# TG 20:5_36:5

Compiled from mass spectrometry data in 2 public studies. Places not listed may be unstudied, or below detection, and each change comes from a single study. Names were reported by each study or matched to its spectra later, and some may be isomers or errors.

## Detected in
  liver (Mus musculus)	1 study
  liver tumor (Mus musculus)	1 study

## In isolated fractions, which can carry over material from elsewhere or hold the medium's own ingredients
  SH-SY5Y cells, endolysosomes (Homo sapiens)	1 study